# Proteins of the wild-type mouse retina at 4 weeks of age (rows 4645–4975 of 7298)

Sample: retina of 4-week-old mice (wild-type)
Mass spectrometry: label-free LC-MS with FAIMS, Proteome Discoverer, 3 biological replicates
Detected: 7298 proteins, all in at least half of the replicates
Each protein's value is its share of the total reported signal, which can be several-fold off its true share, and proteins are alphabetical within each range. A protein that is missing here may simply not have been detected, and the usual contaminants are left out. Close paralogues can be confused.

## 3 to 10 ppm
Aatk (Serine/threonine-protein kinase LMTK1) [Q80YE4]
Abca2 (ATP-binding cassette sub-family A member 2) [P41234]
Abca6 (ATP-binding cassette sub-family A member 6) [Q8K441]
Adcy1 (Adenylate cyclase type 1) [O88444]
Adissp (Adipose-secreted signaling protein) [Q9D1K7]
Adra2a (Alpha-2A adrenergic receptor) [Q01338]
Ak5 (Adenylate kinase isoenzyme 5) [Q920P5]
Ankrd11 (Ankyrin repeat domain-containing protein 11) [E9Q4F7]
Anks3 (Ankyrin repeat and SAM domain-containing protein 3) [Q9CZK6]
Arhgap39 (Rho GTPase-activating protein 39) [P59281]
Atg4b (Cysteine protease ATG4B) [Q8BGE6]
B3galnt1 (UDP-GalNAc:beta-1,3-N-acetylgalactosaminyltransferase 1) [Q920V1]
Bax (Apoptosis regulator BAX) [Q07813]
Bckdhb (2-oxoisovalerate dehydrogenase subunit beta, mitochondrial) [Q6P3A8]
Bysl (Bystin) [O54825]
C1qbp (Complement component 1 Q subcomponent-binding protein, mitochondrial) [O35658]
Cacng2 (Voltage-dependent calcium channel gamma-2 subunit) [O88602]
Ccdc127 (Coiled-coil domain-containing protein 127) [Q3TC33]
Cep97 (Centrosomal protein of 97 kDa) [Q9CZ62]
Cerk (Ceramide kinase) [Q8K4Q7]
Chmp2b (Charged multivesicular body protein 2b) [Q8BJF9]
Chtop (Chromatin target of PRMT1 protein) [Q9CY57]
Cldnd1 (Claudin domain-containing protein 1) [Q9CQX5]
Cln5 (Bis(monoacylglycero)phosphate synthase CLN5) [Q3UMW8]
Clp1 (Polyribonucleotide 5'-hydroxyl-kinase Clp1) [Q99LI9]
Cnot9 (CCR4-NOT transcription complex subunit 9) [Q9JKY0]
Cstf2 (Cleavage stimulation factor subunit 2) [Q8BIQ5]
Ctu1 (Cytoplasmic tRNA 2-thiolation protein 1) [Q99J10]
Cwf19l2 (CWF19-like protein 2) [Q8BG79]
Dbi (Acyl-CoA-binding protein) [P31786]
Dgcr8 (Microprocessor complex subunit DGCR8) [Q9EQM6]
Dpy19l3 (Protein C-mannosyl-transferase DPY19L3) [Q71B07]
Dtd2 (D-aminoacyl-tRNA deacylase 2) [Q8BHA3]
Ears2 (Nondiscriminating glutamyl-tRNA synthetase EARS2, mitochondrial) [Q9CXJ1]
Ecd (Protein ecdysoneless homolog) [Q9CS74]
Enpp2 (Autotaxin) [Q9R1E6]
Erc2 (ERC protein 2) [Q6PH08]
Exosc8 (Exosome complex component RRP43) [Q9D753]
Fam210b (Protein FAM210B, mitochondrial) [Q9D8B6]
Fbxl20 (F-box/LRR-repeat protein 20) [Q9CZV8]
Fbxo42 (F-box only protein 42) [Q6PDJ6]
Fem1c (Protein fem-1 homolog C) [Q8CEF1]
Fhip1a (FHF complex subunit HOOK-interacting protein 1A) [Q505K2]
Fv1 (Friend virus susceptibility protein 1) [P70213]
Gabra2 (Gamma-aminobutyric acid receptor subunit alpha-2) [P26048]
Gfra2 (GDNF family receptor alpha-2) [O08842]
Gtpbp2 (GTP-binding protein 2) [Q3UJK4]
Habp4 (Intracellular hyaluronan-binding protein 4) [Q9JKS5]
Hcn3 (Potassium/sodium hyperpolarization-activated cyclic nucleotide-gated channel 3) [O88705]
Hexd (Hexosaminidase D) [Q3U4H6]
Hira (Protein HIRA) [Q61666]
Ipo8 (Importin-8) [Q7TMY7]
Kdr (Vascular endothelial growth factor receptor 2) [P35918]
Lca5 (Lebercilin) [Q80ST9]
Lcp1 (Plastin-2) [Q61233]
Lmln (Leishmanolysin-like peptidase) [Q8BMN4]
Mapk8 (Mitogen-activated protein kinase 8) [Q91Y86]
Mars2 (Methionine--tRNA ligase, mitochondrial) [Q499X9]
Mdga1 (MAM domain-containing glycosylphosphatidylinositol anchor protein 1) [Q0PMG2]
Men1 (Menin) [O88559]
Mfsd6 (Major facilitator superfamily domain-containing protein 6) [Q8CBH5]
Mical1 ([F-actin]-monooxygenase MICAL1) [Q8VDP3]
Mrpl4 (Large ribosomal subunit protein uL4m) [Q9DCU6]
Mtpn (Myotrophin) [P62774]
Nacad (NAC-alpha domain-containing protein 1) [Q5SWP3]
Nadsyn1 (Glutamine-dependent NAD(+) synthetase) [Q711T7]
Ngfr (Tumor necrosis factor receptor superfamily member 16) [Q9Z0W1]
Niban1 (Protein Niban 1) [Q3UW53]
Nle1 (Notchless protein homolog 1) [Q8VEJ4]
Nwd2 (NACHT and WD repeat domain-containing protein 2) [Q6P5U7]
Osbpl3 (Oxysterol-binding protein-related protein 3) [Q9DBS9]
Pan2 (PAN2-PAN3 deadenylation complex catalytic subunit Pan2) [Q8BGF7]
Pcdhga4 (Protocadherin gamma-A4) [Q91XY4]
Pdcl3 (Phosducin-like protein 3) [Q8BVF2]
Pex11b (Peroxisomal membrane protein 11B) [Q9Z210]
Phyh (Phytanoyl-CoA dioxygenase, peroxisomal) [O35386]
Pick1 (PRKCA-binding protein) [Q62083]
Plscr1 (Phospholipid scramblase 1) [Q9JJ00]
Polk (DNA polymerase kappa) [Q9QUG2]
Polr2g (DNA-directed RNA polymerase II subunit RPB7) [P62488]
Polr2h (DNA-directed RNA polymerases I, II, and III subunit RPABC3) [Q923G2]
Pop4 (Ribonuclease P protein subunit p29) [Q9CR08]
Ptp4a3 (Protein tyrosine phosphatase type IVA 3) [Q9D658]
Ptprn2 (Receptor-type tyrosine-protein phosphatase N2) [P80560]
Rab23 (Ras-related protein Rab-23) [P35288]
Rab27b (Ras-related protein Rab-27B) [Q99P58]
Rac3 (Ras-related C3 botulinum toxin substrate 3) [P60764]
Rgs11 (Regulator of G-protein signaling 11) [Q9Z2H1]
Rint1 (RAD50-interacting protein 1) [Q8BZ36]
Rnf121 (E3 ubiquitin ligase Rnf121) [Q8R1Z9]
Safb (Scaffold attachment factor B1) [D3YXK2]
Sco1 (Protein SCO1 homolog, mitochondrial) [Q5SUC9]
Sez6l (Seizure 6-like protein) [Q6P1D5]
Sh2d5 (SH2 domain-containing protein 5) [Q8JZW5]
Shank1 (SH3 and multiple ankyrin repeat domains protein 1) [D3YZU1]
Shmt1 (Serine hydroxymethyltransferase, cytosolic) [P50431]
Shroom2 (Protein Shroom2) [A2ALU4]
Slu7 (Pre-mRNA-splicing factor SLU7) [Q8BHJ9]
Snx17 (Sorting nexin-17) [Q8BVL3]
Sos2 (Son of sevenless homolog 2) [Q02384]
Sphk1 (Sphingosine kinase 1) [Q8CI15]
Spice1 (Spindle and centriole-associated protein 1) [Q8C804]
Stk11 (Serine/threonine-protein kinase STK11) [Q9WTK7]
Tdrd3 (Tudor domain-containing protein 3) [Q91W18]
Terf2ip (Telomeric repeat-binding factor 2-interacting protein 1) [Q91VL8]
Tiam1 (Rho guanine nucleotide exchange factor TIAM1) [Q60610]
Tmem138 (Transmembrane protein 138) [Q9D6G5]
Tnc (Tenascin) [Q80YX1]
Tnrc6a (Trinucleotide repeat-containing gene 6A protein) [Q3UHK8]
Triobp (TRIO and F-actin-binding protein) [Q99KW3]
Ttbk1 (Tau-tubulin kinase 1) [Q6PCN3]
Tubal3 (Tubulin alpha chain-like 3) [Q3UX10]
Wwp1 (NEDD4-like E3 ubiquitin-protein ligase WWP1) [Q8BZZ3]
Zbtb7a (Zinc finger and BTB domain-containing protein 7A) [O88939]
Zfyve19 (Abscission/NoCut checkpoint regulator) [Q9DAZ9]
Zhx3 (Zinc fingers and homeoboxes protein 3) [Q8C0Q2]
Znf609 (Zinc finger protein 609) [Q8BZ47]
Znf668 (Zinc finger protein 668) [Q8K2R5]
Zranb2 (Zinc finger Ran-binding domain-containing protein 2) [Q9R020]
Zrsr2-ps1 (U2 small nuclear ribonucleoprotein auxiliary factor 35 kDa subunit-related protein 2-like) [Q64707]

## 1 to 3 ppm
Abca7 (ATP-binding cassette sub-family A member 7) [Q91V24]
Abi3 (ABI gene family member 3) [Q8BYZ1]
Accs (1-aminocyclopropane-1-carboxylate synthase-like protein 1) [A2AIG8]
Acd (Adrenocortical dysplasia protein) [Q5EE38]
Adam11 (Disintegrin and metalloproteinase domain-containing protein 11) [Q9R1V4]
Adck5 (Uncharacterized aarF domain-containing protein kinase 5) [Q80V03]
Adgrb2 (Adhesion G protein-coupled receptor B2) [Q8CGM1]
Agpat4 (1-acyl-sn-glycerol-3-phosphate acyltransferase delta) [Q8K4X7]
Anks1b (Ankyrin repeat and sterile alpha motif domain-containing protein 1B) [Q8BIZ1]
Anxa11 (Annexin A11) [P97384]
Arhgdib (Rho GDP-dissociation inhibitor 2) [Q61599]
Arpc5 (Actin-related protein 2/3 complex subunit 5) [Q9CPW4]
Atg12 (Ubiquitin-like protein ATG12) [Q9CQY1]
Atg4c (Cysteine protease ATG4C) [Q811C2]
Babam1 (BRISC and BRCA1-A complex member 1) [Q3UI43]
Bcam (Basal cell adhesion molecule) [Q9R069]
Bltp3b (Bridge-like lipid transfer protein family member 3B) [A2RSJ4]
Brd8 (Bromodomain-containing protein 8) [Q8R3B7]
Camk1 (Calcium/calmodulin-dependent protein kinase type 1) [Q91YS8]
Capns1 (Calpain small subunit 1) [O88456]
Carmil3 (Capping protein, Arp2/3 and myosin-I linker protein 3) [Q3UFQ8]
Ccdc92 (Coiled-coil domain-containing protein 92) [Q8VDN4]
Ccs (Copper chaperone for superoxide dismutase) [Q9WU84]
Cdk12 (Cyclin-dependent kinase 12) [Q14AX6]
Cdk7 (Cyclin-dependent kinase 7) [Q03147]
Cep76 (Centrosomal protein of 76 kDa) [Q0VEJ0]
Champ1 (Chromosome alignment-maintaining phosphoprotein 1) [Q8K327]
Ciao3 (Cytosolic iron-sulfur assembly component 3) [Q7TMW6]
Clip3 (CAP-Gly domain-containing linker protein 3) [B9EHT4]
Clmn (Calmin) [Q8C5W0]
Clock (Circadian locomoter output cycles protein kaput) [O08785]
Cnbp (CCHC-type zinc finger nucleic acid binding protein) [P53996]
Cnot11 (CCR4-NOT transcription complex subunit 11) [Q9CWN7]
Cnot4 (CCR4-NOT transcription complex subunit 4) [Q8BT14]
Cnot6l (CCR4-NOT transcription complex subunit 6-like) [Q8VEG6]
Cpne9 (Copine-9) [Q1RLL3]
Cryzl2 (Quinone oxidoreductase-like protein 2) [Q3UNZ8]
Cul7 (Cullin-7) [Q8VE73]
Cwc22 (Pre-mRNA-splicing factor CWC22 homolog) [Q8C5N3]
Cyp2d26 (Cytochrome P450 2D26) [Q8CIM7]
Cyp46a1 (Cholesterol 24-hydroxylase) [Q9WVK8]
Dab1 (Disabled homolog 1) [P97318]
Ddrgk1 (DDRGK domain-containing protein 1) [Q80WW9]
Ddx41 (Probable ATP-dependent RNA helicase DDX41) [Q91VN6]
Denr (Density-regulated protein) [Q9CQJ6]
Dffb (DNA fragmentation factor subunit beta) [O54788]
Dgat1 (Diacylglycerol O-acyltransferase 1) [Q9Z2A7]
Diaph2 (Protein diaphanous homolog 2) [O70566]
Dtx3 (Probable E3 ubiquitin-protein ligase DTX3) [Q80V91]
Edf1 (Endothelial differentiation-related factor 1) [Q9JMG1]
Eed (Polycomb protein EED) [Q921E6]
Eif1a (Eukaryotic translation initiation factor 1A) [Q60872]
Eif4e2 (Eukaryotic translation initiation factor 4E type 2) [Q8BMB3]
Enpp4 (Bis(5'-adenosyl)-triphosphatase enpp4) [Q8BTJ4]
Ercc6 (DNA excision repair protein ERCC-6) [F8VPZ5]
Etnppl (Ethanolamine-phosphate phospho-lyase) [Q8BWU8]
Eurl (Protein EURL homolog) [Q9D7G4]
Exosc4 (Exosome complex component RRP41) [Q921I9]
Fem1b (Protein fem-1 homolog B) [Q9Z2G0]
Fgd1 (FYVE, RhoGEF and PH domain-containing protein 1) [P52734]
Foxj2 (Forkhead box protein J2) [Q9ES18]
Fra10ac1 (Protein FRA10AC1 homolog) [Q8BP78]
Fut8 (Alpha-(1,6)-fucosyltransferase) [Q9WTS2]
Fyn (Tyrosine-protein kinase Fyn) [P39688]
Gng7 (Guanine nucleotide-binding protein G(I)/G(S)/G(O) subunit gamma-7) [Q61016]
Gramd1a (Protein Aster-A) [Q8VEF1]
Grpel1 (GrpE protein homolog 1, mitochondrial) [Q99LP6]
Gtf2e2 (General transcription factor IIE subunit 2) [Q9D902]
H2-D1 (H-2 class I histocompatibility antigen, D-B alpha chain) [P01899]
Haghl (Hydroxyacylglutathione hydrolase-like protein) [Q9DB32]
Igf2bp1 (Insulin-like growth factor 2 mRNA-binding protein 1) [O88477]
Igf2bp2 (Insulin-like growth factor 2 mRNA-binding protein 2) [Q5SF07]
Iglon5 (IgLON family member 5) [Q8HW98]
Igsf21 (Immunoglobulin superfamily member 21) [Q7TNR6]
Ints11 (Integrator complex subunit 11) [Q9CWS4]
Ireb2 (Iron-responsive element-binding protein 2) [Q811J3]
Irf3 (Interferon regulatory factor 3) [P70671]
Itga3 (Integrin alpha-3) [Q62470]
Jmjd1c (Probable JmjC domain-containing histone demethylation protein 2C) [Q69ZK6]
Kcna5 (Potassium voltage-gated channel subfamily A member 5) [Q61762]
Kctd15 (BTB/POZ domain-containing protein KCTD15) [Q8K0E1]
Kdm1b (Lysine-specific histone demethylase 1B) [Q8CIG3]
Kdm2a (Lysine-specific demethylase 2A) [P59997]
Kgd4 (Alpha-ketoglutarate dehydrogenase component 4) [Q9CQX8]
Kif13a (Kinesin-like protein KIF13A) [Q9EQW7]
Kifc1 (Kinesin-like protein KIFC1) [Q9QWT9]
Kyat3 (Kynurenine--oxoglutarate transaminase 3) [Q71RI9]
Lats1 (Serine/threonine-protein kinase LATS1) [Q8BYR2]
Letm2 (LETM1 domain-containing protein LETM2, mitochondrial) [Q7TNU7]
Lingo1 (Leucine-rich repeat and immunoglobulin-like domain-containing nogo receptor-interacting protein 1) [Q9D1T0]
Lipe (Hormone-sensitive lipase) [P54310]
Lmf1 (Lipase maturation factor 1) [Q3U3R4]
Lrrc41 (Leucine-rich repeat-containing protein 41) [Q8K1C9]
Lsg1 (Large subunit GTPase 1 homolog) [Q3UM18]
Lyrm4 (LYR motif-containing protein 4) [Q8K215]
Mapkap1 (Target of rapamycin complex 2 subunit MAPKAP1) [Q8BKH7]
Mcm7 (DNA replication licensing factor MCM7) [Q61881]
Mertk (Tyrosine-protein kinase Mer) [Q60805]
Mettl1 (tRNA (guanine-N(7)-)-methyltransferase) [Q9Z120]
Mettl5 (rRNA N(6)-adenosine-methyltransferase METTL5) [Q8K1A0]
Mfap3l (Microfibrillar-associated protein 3-like) [Q9D3X9]
Mfhas1 (Malignant fibrous histiocytoma-amplified sequence 1 homolog) [Q3V1N1]
Mfsd4a (Major facilitator superfamily domain-containing protein 4A) [Q6PDC8]
Mib2 (E3 ubiquitin-protein ligase MIB2) [Q8R516]
Mrpl13 (Large ribosomal subunit protein uL13m) [Q9D1P0]
Mrpl16 (Large ribosomal subunit protein uL16m) [Q99N93]
Mrpl18 (Large ribosomal subunit protein uL18m) [Q9CQL5]
Mrps35 (Small ribosomal subunit protein mS35) [Q8BJZ4]
Mtm1 (Myotubularin) [Q9Z2C5]
Myo1d (Unconventional myosin-Id) [Q5SYD0]
Nab2 (NGFI-A-binding protein 2) [Q61127]
Ndfip1 (NEDD4 family-interacting protein 1) [Q8R0W6]
Ndnf (Protein NDNF) [Q8C119]
Nfix (Nuclear factor 1 X-type) [P70257]
Nkiras2 (NF-kappa-B inhibitor-interacting Ras-like protein 2) [Q9CR56]
Nop2 (28S rRNA (cytosine-C(5))-methyltransferase) [Q922K7]
Nr2c2 (Nuclear receptor subfamily 2 group C member 2) [P49117]
Ntng1 (Netrin-G1) [Q8R4G0]
Ntrk2 (BDNF/NT-3 growth factors receptor) [P15209]
Osbpl5 (Oxysterol-binding protein-related protein 5) [Q9ER64]
Pars2 (Probable proline--tRNA ligase, mitochondrial) [Q8CFI5]
Pde8a (High affinity cAMP-specific and IBMX-insensitive 3',5'-cyclic phosphodiesterase 8A) [O88502]
Pdk2 ([Pyruvate dehydrogenase (acetyl-transferring)] kinase isozyme 2, mitochondrial) [Q9JK42]
Phf6 (PHD finger protein 6) [Q9D4J7]
Phyhd1 (Phytanoyl-CoA dioxygenase domain-containing protein 1) [Q9DB26]
Plk5 (Inactive serine/threonine-protein kinase PLK5) [Q4FZD7]
Pls1 (Plastin-1) [Q3V0K9]
Plscr3 (Phospholipid scramblase 3) [Q9JIZ9]
Polr3d (DNA-directed RNA polymerase III subunit RPC4) [Q91WD1]
Ppp4r3b (Serine/threonine-protein phosphatase 4 regulatory subunit 3B) [Q922R5]
Prkab1 (5'-AMP-activated protein kinase subunit beta-1) [Q9R078]
Prrt2 (Proline-rich transmembrane protein 2) [E9PUL5]
Qtrt2 (Queuine tRNA-ribosyltransferase accessory subunit 2) [B8ZXI1]
R3hcc1 (R3H and coiled-coil domain-containing protein 1) [Q8BSI6]
Rab22a (Ras-related protein Rab-22A) [P35285]
Rabif (Guanine nucleotide exchange factor MSS4) [Q91X96]
Rbm19 (Probable RNA-binding protein 19) [Q8R3C6]
Rbm8a (RNA-binding protein 8A) [Q9CWZ3]
Rd3 (Protein RD3) [Q8BRE0]
Rexo4 (RNA exonuclease 4) [Q6PAQ4]
Rfx3 (Transcription factor RFX3) [P48381]
Rhog (Rho-related GTP-binding protein RhoG) [P84096]
Ring1 (E3 ubiquitin-protein ligase RING1) [O35730]
Rpe (Ribulose-phosphate 3-epimerase) [Q8VEE0]
Rprd1a (Regulation of nuclear pre-mRNA domain-containing protein 1A) [Q8VDS4]
Rps12 (Small ribosomal subunit protein eS12) [P63323]
Rrp9 (U3 small nucleolar RNA-interacting protein 2) [Q91WM3]
Sap18 (Histone deacetylase complex subunit SAP18) [O55128]
Saraf (Store-operated calcium entry-associated regulatory factor) [Q8R3Q0]
Sbno2 (Protein strawberry notch homolog 2) [Q7TNB8]
Sdccag8 (Serologically defined colon cancer antigen 8 homolog) [Q80UF4]
Sdsl (Serine dehydratase-like) [Q8R238]
Sema7a (Semaphorin-7A) [Q9QUR8]
Sh3kbp1 (SH3 domain-containing kinase-binding protein 1) [Q8R550]
Sik2 (Serine/threonine-protein kinase SIK2) [Q8CFH6]
Slc24a3 (Sodium/potassium/calcium exchanger 3) [Q99PD7]
Slc25a13 (Electrogenic aspartate/glutamate antiporter SLC25A13, mitochondrial) [Q9QXX4]
Slc39a6 (Zinc transporter ZIP6) [Q8C145]
Slc9a8 (Sodium/hydrogen exchanger 8) [Q8R4D1]
Slirp (SRA stem-loop-interacting RNA-binding protein, mitochondrial) [Q9D8T7]
Slitrk2 (SLIT and NTRK-like protein 2) [Q810C0]
Smc6 (Structural maintenance of chromosomes protein 6) [Q924W5]
Ssu72 (RNA polymerase II subunit A C-terminal domain phosphatase SSU72) [Q9CY97]
Stk25 (Serine/threonine-protein kinase 25) [Q9Z2W1]
Syt10 (Synaptotagmin-10) [Q9R0N4]
Syt3 (Synaptotagmin-3) [O35681]
Tab3 (TGF-beta-activated kinase 1 and MAP3K7-binding protein 3) [Q571K4]
Taf5l (TAF5-like RNA polymerase II p300/CBP-associated factor-associated factor 65 kDa subunit 5L) [Q91WQ5]
Tapbp (Tapasin) [Q9R233]
Tbc1d2b (TBC1 domain family member 2B) [Q3U0J8]
Tceal5 (Transcription elongation factor A protein-like 5) [Q8CCT4]
Tfcp2 (Alpha-globin transcription factor CP2) [Q9ERA0]
Thsd7b (Thrombospondin type-1 domain-containing protein 7B) [Q6P4U0]
Timm22 (Mitochondrial import inner membrane translocase subunit Tim22) [Q9CQ85]
Tm9sf1 (Transmembrane 9 superfamily member 1) [Q9DBU0]
Tmem168 (Transmembrane protein 168) [Q91VX9]
Tmem175 (Endosomal/lysosomal proton channel TMEM175) [Q9CXY1]
Tmem62 (Transmembrane protein 62) [Q8BXJ9]
Tmem68 (DGAT1/2-independent enzyme synthesizing storage lipids) [Q9D850]
Tmf1 (TATA element modulatory factor) [B9EKI3]
Tnrc6c (Trinucleotide repeat-containing gene 6C protein) [Q3UHC0]
Tom1 (Target of Myb1 membrane trafficking protein) [O88746]
Tra2a (Transformer-2 protein homolog alpha) [Q6PFR5]
Traf3ip1 (TRAF3-interacting protein 1) [Q149C2]
Traf7 (E3 ubiquitin-protein ligase TRAF7) [Q922B6]
Trappc2 (Trafficking protein particle complex subunit 2) [Q9CQP2]
Ttc17 (Tetratricopeptide repeat protein 17) [E9PVB5]
Ttc33 (Tetratricopeptide repeat protein 33) [Q9D6K7]
Tti1 (TELO2-interacting protein 1 homolog) [Q91V83]
Ttyh2 (Protein tweety homolog 2) [Q3TH73]
Ubap2 (Ubiquitin-associated protein 2) [Q91VX2]
Ubl4a (Ubiquitin-like protein 4A) [P21126]
Ubl5 (Ubiquitin-like protein 5) [Q9EPV8]
Ugcg (Ceramide glucosyltransferase) [O88693]
Uqcc2 (Ubiquinol-cytochrome c reductase complex assembly factor 2) [Q9CQY6]
Usp28 (Ubiquitin carboxyl-terminal hydrolase 28) [Q5I043]
Usp38 (Ubiquitin carboxyl-terminal hydrolase 38) [Q8BW70]
Usp6nl (USP6 N-terminal-like protein) [Q80XC3]
Vamp4 (Vesicle-associated membrane protein 4) [O70480]
Vps37a (Vacuolar protein sorting-associated protein 37A) [Q8CHS8]
Wars2 (Tryptophan--tRNA ligase, mitochondrial) [Q9CYK1]
Wdr20 (WD repeat-containing protein 20) [Q9D5R2]
Wdsub1 (WD repeat, SAM and U-box domain-containing protein 1) [Q9D0I6]
Xrcc4 (DNA repair protein XRCC4) [Q924T3]
Yipf6 (Protein YIPF6) [Q8BR70]
Zcchc8 (Zinc finger CCHC domain-containing protein 8) [Q9CYA6]
Zdhhc13 (Palmitoyltransferase ZDHHC13) [Q9CWU2]
Zdhhc6 (Palmitoyltransferase ZDHHC6) [Q9CPV7]
Zgpat (Zinc finger CCCH-type with G patch domain-containing protein) [Q8VDM1]
Znf318 (Zinc finger protein 318) [Q99PP2]
Znf638 (Zinc finger protein 638) [Q61464]